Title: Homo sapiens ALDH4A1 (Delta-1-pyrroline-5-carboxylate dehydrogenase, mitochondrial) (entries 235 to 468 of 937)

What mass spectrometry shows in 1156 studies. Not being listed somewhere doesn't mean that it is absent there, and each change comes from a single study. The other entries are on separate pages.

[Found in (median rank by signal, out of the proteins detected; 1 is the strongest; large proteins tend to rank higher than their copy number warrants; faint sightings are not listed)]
- alveolar type 2 epithelial cells — no. 880 of 2600 (1 study)
- U937 cells — no. 1300 of 5400 (6 studies, 980 to 1700)
- myotubes — no. 1100 of 3700 (2 studies, 1000 to 1100)
- HEK293T cells (Homo sapiens with Severe acute respiratory syndrome coronavirus 2) — no. 1300 of 5200 (1 study)
- MV4-11 cells — no. 1400 of 6700 (5 studies, 1300 to 1600)
- iPSC-derived macrophages — no. 1200 of 4500 (4 studies, 760 to 1700)
- sonicate fluid — no. 920 of 2700 (1 study)
- endothelial colony forming cells — no. 1600 of 8300 (1 study)
- H1299 cells — no. 1500 of 7300 (3 studies, 770 to 4100)
- induced pluripotent stem cells — no. 1500 of 7000 (20 studies, middle half 1100 to 1700)
- kidney organoids — no. 1100 of 3800 (2 studies, 910 to 1300)
- cerebral organoids — no. 1300 of 5700 (8 studies, middle half 1200 to 1400)
- MCF7-TR cells — no. 1000 of 3100 (1 study)
- OCI-AML5 cells — no. 1400 of 5900 (1 study)
- head and neck squamous cell carcinoma tumor — no. 1700 of 9200 (1 study)
- pelvis bone marrow — no. 1300 of 5500 (1 study)
- leukemic stem/progenitor cells — no. 1600 of 7800 (1 study)
- intermediate monocytes — no. 1200 of 4100 (1 study)
- Kasumi-1 cells — no. 1200 of 4500 (3 studies, 920 to 1300)
- peripheral blood leukemia cells — no. 1400 of 5600 (3 studies, 1200 to 1400)
- PL-21 cells — no. 1400 of 5700 (1 study)
- neural stem cell spheroids — no. 940 of 2600 (1 study)
- iPSC-derived astrocytes — no. 1500 of 6800 (4 studies, 200 to 2600)
- VM-Cub-1 cells — no. 900 of 2400 (1 study)
- 92-1 cells — no. 990 of 2900 (1 study)
- skull — no. 1200 of 4200 (2 studies, 900 to 1500)
- foreskin fibroblasts — no. 1300 of 5100 (2 studies, 960 to 1700)
- KM12SM cells — no. 1500 of 6700 (1 study)
- 22Rv1 cells — no. 1300 of 5200 (7 studies, 690 to 2800)
- podocytes — no. 960 of 2700 (2 studies, 910 to 1000)
- neuroepithelial stem cells — no. 1100 of 3200 (1 study)
- BE(2)-C cells — no. 1600 of 7400 (1 study)
- cardiac endothelial cells — no. 1700 of 8400 (1 study)
- cortical organoids — no. 1300 of 4900 (4 studies, 540 to 2300)
- telencephalic organoids — no. 1400 of 5900 (1 study)
- fibroblasts (Homo sapiens with Human betaherpesvirus 5) — no. 1600 of 6900 (1 study)
- gingival epithelial cells — no. 640 of 1100 (1 study)
- liver sinusoidal endothelial cells — no. 1600 of 6800 (1 study)
- ovarian carcinoma — no. 1300 of 4400 (1 study)
- HFFF-TERT fibroblasts — no. 1600 of 6900 (2 studies, 1000 to 2100)
- pancreatic stroma — no. 1400 of 5300 (1 study)
- bile duct — no. 1300 of 4600 (1 study)
- SGBS preadipocytes — no. 980 of 2600 (1 study)
- hematopoietic stem cells — no. 1100 of 3500 (1 study)
- esophageal epithelium — no. 960 of 2500 (1 study)
- SW1710 cells — no. 960 of 2500 (1 study)
- H9 embryonic stem cells — no. 1300 of 4600 (1 study)
- peripheral blood mononuclear cells — no. 1500 of 5900 (5 studies, 1000 to 2200)
- RC-K8 cells — no. 1700 of 7800 (1 study)
- fibroblasts (Homo sapiens with human cytomegalovirus) — no. 1600 of 6600 (1 study)
- MCF-7 cells — no. 1300 of 4600 (31 studies, middle half 820 to 1600)
- IGROV1 cells — no. 1400 of 5200 (1 study)
- pancreatic neuroendocrine neoplasm — no. 1600 of 7000 (1 study)
- pancreatic cancer cells — no. 1500 of 6300 (3 studies, 1100 to 3200)
- HPAC cells — no. 1200 of 4100 (2 studies, 1100 to 1300)
- NCI-H929 cells — no. 1800 of 8500 (1 study)
- HaCaT cells — no. 1400 of 4900 (6 studies, 970 to 2200)
- D283 Med cells — no. 1900 of 9600 (1 study)
- HLE-B3 cells — no. 1300 of 4600 (1 study)
- sperm — no. 1400 of 5000 (5 studies, 1200 to 2000)
- 3D bone model — no. 1100 of 3300 (1 study)
- monocytes (Homo sapiens with Zika virus) — no. 1100 of 2800 (1 study)
- 1411H cells — no. 910 of 2100 (1 study)
- thyroid — no. 900 of 2000 (2 studies, 540 to 1300)
- WaGa cells (Homo sapiens with Merkel cell polyomavirus) — no. 1300 of 4200 (1 study)
- dermal microvascular endothelial cells — no. 1600 of 6700 (2 studies, 1400 to 1900)
- Huh1 cells — no. 1500 of 5900 (2 studies, 1400 to 1700)
- RMG-1 cells — no. 1000 of 2500 (1 study)
- CaOV3 cells — no. 1400 of 5000 (1 study)
- HCC1937 cells — no. 1300 of 4100 (1 study)
- seminal vesicle — no. 860 of 1800 (1 study)
- colon organoids — no. 1500 of 5400 (2 studies, 1400 to 1500)
- kidney endothelial cells — no. 1900 of 8500 (1 study)
- neural progenitor cells — no. 1700 of 7300 (3 studies, 1600 to 1900)
- double-positive cells — no. 1600 of 5800 (1 study)
- MD55A3 cells — no. 1800 of 7700 (1 study)
- sputum — no. 1000 of 2600 (1 study)
- lung endothelial cells — no. 1900 of 8500 (1 study)
- liver endothelial cells — no. 1900 of 8400 (1 study)
- olfactory neuroepithelial cells — no. 1100 of 2900 (1 study)
- HFF-1 cells — no. 1800 of 7200 (2 studies, 1700 to 1900)
- BT12 cells — no. 1000 of 2400 (1 study)
- colorectal tumor — no. 1500 of 5100 (4 studies, 1300 to 2400)
- neurons — no. 1600 of 5800 (1 study)
- low-grade serous ovarian carcinoma cell lines — no. 1600 of 5500 (1 study)
- Calu-3 cells — no. 1800 of 7400 (2 studies, 880 to 2700)
- HFFF-TERT fibroblasts (Homo sapiens with Vaccinia virus) — no. 1800 of 6900 (2 studies, 1100 to 2500)
- Calu-3 cells (Homo sapiens with Severe acute respiratory syndrome coronavirus 2) — no. 1800 of 7400 (3 studies, 1100 to 2800)
- Ewing sarcoma xenograft tumors (Homo sapiens with Mus musculus) — no. 1600 of 5600 (1 study)
- KM12C cells — no. 1800 of 6800 (1 study)
- meninges — no. 1100 of 2800 (2 studies, 510 to 1800)
- adrenal medulla — no. 1100 of 2400 (1 study)
- saliva — no. 750 of 1200 (1 study)
- SK-MEL-28 cells — no. 2300 of 11000 (1 study)
- MDA-MB-468 cells — no. 1600 of 5400 (4 studies, 1000 to 2100)
- KG-1 cells — no. 1700 of 6000 (1 study)
- vertebra bone marrow — no. 1600 of 5400 (1 study)
- naive pluripotent stem cells — no. 1400 of 4300 (1 study)
- pancreatic tumor — no. 2000 of 8200 (2 studies)
- EOL-1 cells — no. 1700 of 5900 (1 study)
- brainstem organoids — no. 1200 of 3000 (1 study)
- blood outgrowth endothelial cells — no. 2000 of 8300 (1 study)
- Ishikawa cells — no. 1600 of 5400 (2 studies, 1300 to 1900)
- gingival crevicular fluid (Homo sapiens with microbial community) — no. 1100 of 2500 (1 study)
- HUVEC-CS cells — no. 1700 of 5900 (1 study)
- Huh7 cells — no. 1900 of 7300 (10 studies, middle half 1200 to 2300)
- iPSC-derived cortical neurons — no. 1700 of 5500 (2 studies, 1500 to 1800)
- pancreas — no. 1800 of 6300 (2 studies, 1700 to 1800)
- PEO1 cells — no. 1800 of 6300 (1 study)
- HFF-1 cells (Homo sapiens with Human betaherpesvirus 5) — no. 1600 of 5100 (1 study)
- A549-hACE2 cells — no. 1900 of 6700 (1 study)
- neutrophils — no. 1200 of 2900 (5 studies, 670 to 1700)
- ovarian tumor — no. 1900 of 7300 (3 studies, 1600 to 2000)
- brain organoids (Homo sapiens with Oropouche virus) — no. 1600 of 5200 (1 study)
- synovial fibroblasts — no. 1800 of 6000 (1 study)
- bronchoalveolar lavage fluid — no. 1500 of 4600 (1 study)
- lung — no. 1600 of 4700 (7 studies, 1000 to 2200)
- AML cells — no. 1700 of 5800 (4 studies, 910 to 2100)
- PNT1A cells — no. 1700 of 5300 (1 study)
- thrombus — no. 1100 of 2300 (1 study)
- PeTa cells — no. 1400 of 3700 (1 study)
- small airway — no. 1200 of 2600 (1 study)
- oral squamous cell carcinoma — no. 1600 of 4600 (1 study)
- exocrine pancreas parenchyma — no. 1800 of 5900 (1 study)
- Merkel cell carcinoma xenograft tumor (Homo sapiens with Mus musculus) — no. 2400 of 11000 (1 study)
- dermal interstitial fluid — no. 830 of 1300 (1 study)
- SaOS-2 cells — no. 1700 of 5400 (2 studies, 1400 to 2000)
- H441 cells — no. 2000 of 7600 (3 studies, 720 to 2900)
- U1 cells (Homo sapiens with Human immunodeficiency virus 1) — no. 1900 of 6400 (1 study)
- NCI-H23 cells — no. 1800 of 6100 (2 studies, 1400 to 2200)
- SIG-M5 cells — no. 1800 of 5800 (1 study)
- LS174T cells — no. 1600 of 4700 (2 studies, 1200 to 2100)
- K029A cells — no. 1900 of 6600 (1 study)
- NCI-H660 cells — no. 2300 of 9500 (1 study)
- bladder cancer cell lines — no. 1600 of 4900 (1 study)
- monocyte-derived macrophages — no. 1500 of 4300 (9 studies, middle half 780 to 2000)
- bone marrow reticulocytes — no. 980 of 1700 (1 study)
- iPSC-derived microglia — no. 1600 of 4800 (4 studies, 1000 to 1800)
- pleura — no. 1800 of 5500 (1 study)
- A549-hACE2 cells (Homo sapiens with Severe acute respiratory syndrome coronavirus 2) — no. 1900 of 6700 (1 study)
- A549 cells (Homo sapiens with Severe acute respiratory syndrome coronavirus 2) — no. 1800 of 6000 (2 studies, 1200 to 2500)
- cultured cancer cells — no. 2200 of 8300 (1 study)
- bone marrow stromal cells — no. 1300 of 2800 (2 studies, 790 to 1700)
- platelets — no. 1400 of 3500 (5 studies, 790 to 1600)
- A-498 cells — no. 2100 of 7400 (1 study)
- pancreatic duct-like organoids — no. 1700 of 5200 (2 studies, 1500 to 1900)
- microglia — no. 2000 of 7200 (1 study)
- mitral valve — no. 1300 of 3000 (1 study)
- aortic endothelial cells — no. 1900 of 6100 (2 studies, 1500 to 2200)
- melanoma — no. 2100 of 7300 (3 studies, 930 to 3600)
- SW480 cells — no. 2000 of 6900 (7 studies, 1200 to 2700)
- ovarian clear cell carcinoma cells — no. 1900 of 6100 (1 study)
- SW620 cells — no. 2000 of 6800 (3 studies, 1500 to 4100)
- gingival fibroblasts (Homo sapiens with Human alphaherpesvirus 1) — no. 1700 of 5200 (1 study)
- ERα-CALUX cells — no. 1700 of 4700 (1 study)
- mature monocyte-derived dendritic cells (Homo sapiens with human herpesvirus 2) — no. 1500 of 3800 (1 study)
- iPSC-derived midbrain progenitor cells — no. 2000 of 6700 (1 study)
- HGEK-16 gingival keratinocytes (Homo sapiens with Aggregatibacter actinomycetemcomitans) — no. 1400 of 3300 (1 study)
- HK-2 cells — no. 1700 of 4600 (2 studies, 1400 to 2000)
- BeWo b30 cells — no. 1600 of 4000 (1 study)
- SW1990 cells — no. 2100 of 7000 (1 study)
- astrocytes — no. 1600 of 4000 (3 studies, 290 to 1600)
- blood platelets — no. 1500 of 3700 (2 studies, 1100 to 1900)
- stratum corneum — no. 1500 of 3500 (1 study)
- U2OS cells — no. 2000 of 6700 (12 studies, middle half 1700 to 2300)
- OCI-AML3 cells — no. 1900 of 6000 (1 study)
- LOUCY cells — no. 1500 of 3600 (1 study)
- neural stem cells — no. 2300 of 8400 (2 studies, 2200 to 2400)
- iPSC-derived endothelial cells — no. 2000 of 6700 (1 study)
- fibroblasts — no. 2000 of 6800 (5 studies, 1700 to 2200)
- lymph node perfusate — no. 960 of 1500 (1 study)
- dermal fibroblasts — no. 1800 of 5300 (10 studies, middle half 1700 to 2200)
- PC-3 cells — no. 1900 of 5800 (10 studies, middle half 1400 to 2300)
- cultured adipocytes — no. 1900 of 6000 (1 study)
- SNU-423 cells — no. 2000 of 6600 (1 study)
- IMR-90 cells — no. 2200 of 7500 (1 study)
- midbrain organoids — no. 1700 of 4400 (2 studies, 1500 to 1800)
- stem cell-derived islets — no. 1700 of 4700 (1 study)
- colorectal adenoma — no. 1800 of 5200 (2 studies, 1400 to 2300)
- iPSC-derived cardiomyocyte differentiation culture — no. 1700 of 4400 (1 study)
- HGEK-16 gingival keratinocytes (Homo sapiens with Aggregatibacter aphrophilus) — no. 1500 of 3300 (1 study)
- NCI-H1975 cells — no. 2300 of 7900 (1 study)
- fibroblasts (Homo sapiens with Murine respirovirus) — no. 2200 of 7300 (1 study)
- SU.86.86 cells — no. 2300 of 7900 (1 study)
- brain endothelial cells — no. 2400 of 8500 (1 study)
- monocyte-derived mature dendritic cells (Homo sapiens with Human alphaherpesvirus 2) — no. 1600 of 3900 (1 study)
- mature monocyte-derived dendritic cells — no. 1600 of 3800 (1 study)
- air-liquid interface bronchial epithelial cultures (Homo sapiens with Rhinovirus C) — no. 1100 of 1900 (1 study)
- thyroid gland — no. 1700 of 4100 (2 studies, 1400 to 1900)
- A549 cells (Homo sapiens with Influenza A virus) — no. 2200 of 7100 (4 studies, 1600 to 2500)
- KG-1a cells — no. 2000 of 6000 (1 study)
- Panc-1 cells — no. 2100 of 6600 (5 studies, 1300 to 3200)
- ME-1 cells — no. 2000 of 5800 (1 study)
- iPSC-derived midbrain dopaminergic neurons — no. 2100 of 6800 (2 studies, 1800 to 2500)
- colorectal cancer organoids — no. 2100 of 6300 (2 studies, 900 to 3200)
- SCC-25 cells — no. 1500 of 3300 (1 study)
- chronic lymphocytic leukemia cells — no. 1700 of 4000 (2 studies, 1300 to 2100)
- A549 cells — no. 2100 of 6400 (25 studies, middle half 1700 to 2400)
- aortic smooth muscle cells — no. 1900 of 5300 (1 study)
- monocyte-derived mature dendritic cells (Homo sapiens with Human alphaherpesvirus 1) — no. 1600 of 3900 (1 study)
- pluripotent stem cell-derived neurons — no. 1700 of 4100 (1 study)
- HEK293 cells — no. 2200 of 7000 (33 studies, middle half 1700 to 3300)
- umbilical vein endothelial cells — no. 2000 of 5900 (3 studies, 1800 to 3300)
- mature monocyte-derived dendritic cells (Homo sapiens with human herpesvirus 1) — no. 1600 of 3800 (1 study)
- monocyte-derived mature dendritic cells — no. 1700 of 3900 (1 study)
- BEAS-2B cells — no. 1900 of 5100 (2 studies, 1500 to 2400)
- rectal cancer — no. 1700 of 4000 (1 study)
- low-density neutrophils — no. 1500 of 3200 (1 study)
- RCC4 cells — no. 2200 of 6300 (1 study)
- pancreatic cancer cell lines — no. 1600 of 3500 (1 study)
- bone marrow plasma cells — no. 1800 of 4400 (2 studies)
- intrahepatic cholangiocarcinoma cell lines — no. 1400 of 2700 (1 study)
- pluripotent stem cells — no. 2000 of 5600 (1 study)
- lung tumor — no. 2100 of 5700 (4 studies, 1300 to 2300)
- HGEK-16 gingival keratinocytes (Homo sapiens with Aggregatibacter aphrophilus with Aggregatibacter actinomycetemcomitans) — no. 1600 of 3300 (1 study)
- A2780 cells — no. 2300 of 7300 (3 studies, 2300 to 3300)
- pancreatic islets — no. 1900 of 4700 (3 studies, 1000 to 1900)
- iPSC-derived cardioids — no. 1900 of 4600 (1 study)
- HaCaT cells (Homo sapiens with Human alphaherpesvirus 1) — no. 2100 of 5800 (1 study)
- exocrine pancreas — no. 2100 of 5800 (2 studies, 2000 to 2200)
- A549-ACE2 cells — no. 2000 of 5300 (2 studies, 1600 to 2400)
- BT-549 cells — no. 2400 of 7200 (2 studies, 1700 to 3000)
- SK-N-SH cells (Homo sapiens with West Nile virus) — no. 1600 of 3200 (1 study)
- GAMG cells — no. 2300 of 7000 (2 studies, 2100 to 2500)
- hepatic progenitor cells — no. 1600 of 3400 (1 study)
- ChiPS4 cells — no. 1700 of 3900 (1 study)
- SK-N-SH cells (Homo sapiens with Japanese encephalitis virus) — no. 1600 of 3200 (1 study)
- SK-N-SH cells — no. 1600 of 3300 (1 study)
- pericytes — no. 2200 of 6500 (1 study)
- HGEK-16 gingival keratinocytes — no. 1600 of 3100 (1 study)
- A549 cells (Homo sapiens with Simian adenovirus Y25 with Severe acute respiratory syndrome coronavirus 2) — no. 2200 of 6400 (1 study)
- giant cell tumor of bone cells — no. 2400 of 7000 (1 study)
- OVSAHO cells — no. 2000 of 5000 (1 study)
- EA.hy926 cells — no. 2500 of 7900 (2 studies, 2300 to 2700)